CG7483, Eukaryotic initiation factor 4A-III in Drosophila melanogaster [Q9VHS8]

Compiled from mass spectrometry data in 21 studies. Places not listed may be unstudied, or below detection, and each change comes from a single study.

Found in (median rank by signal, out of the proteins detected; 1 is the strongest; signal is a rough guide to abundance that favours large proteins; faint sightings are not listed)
  prepupa — no. 1300 of 6900 (1 study)
  preblastoderm embryo extract — no. 790 of 2500 (1 study)
  S2 cells — no. 600 of 1400 (1 study)
  S2 cells (Drosophila melanogaster with Cricket paralysis virus) — no. 610 of 1400 (1 study)
  S2R+ cells — no. 1200 of 4200 (1 study)
  midgut — no. 890 of 1900 (2 studies, 560 to 1200)
  head — no. 1500 of 4600 (4 studies, 600 to 1700)
  larva — no. 1600 of 5100 (2 studies, 1100 to 2200)
  whole body — no. 1700 of 4900 (2 studies, 1600 to 1800)
  testis — no. 1900 of 5700 (1 study)
  male accessory gland — no. 1000 of 1500 (1 study)

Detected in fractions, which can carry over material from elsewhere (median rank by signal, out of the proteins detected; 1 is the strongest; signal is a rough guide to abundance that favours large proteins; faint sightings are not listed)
  embryo, nucleus — no. 210 of 3600 (1 study)
  L2-4 cells, chromatin — no. 360 of 3400 (1 study)
  Kc167 cells, nucleus — no. 400 of 3600 (1 study)
  L2-4 cells, soluble nuclear extract — no. 440 of 3800 (1 study)
  S2 cells, lipid droplets — no. 840 of 4100 (1 study)
  L2-4 cells, cytoplasm — no. 820 of 3300 (1 study)
  L2-4 cells, final pellet — no. 830 of 3300 (1 study)
  L2-4 cells, membranes — no. 910 of 3900 (1 study)

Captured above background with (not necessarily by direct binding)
  eIF4AIII-GFP pull-down vs GFP alone — anti-GFP pull-downs from ovaries of transgenic Drosophila melanogaster flies — 4400x (n=3)
  formaldehyde crosslinked vs non-crosslinked — oligo-dT polyA+ RNA pull-downs from Drosophila S2 cells — 4.6x (n=3)
  formaldehyde crosslinked vs non-crosslinked — peptides released from oligo-dT pull-downs of Drosophila S2 cells — quantified only in FA (n=3)

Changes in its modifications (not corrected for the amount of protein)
  K302 SUMOylation (diGly remnant on lysine) (Q9VHS8): 6xHis-SUMO-TR pull-down vs wild-type control pull-down — ovaries of adult Drosophila melanogaster, Ni-affinity purified and K-GG enriched — quantified only in His-SUMO (n=3)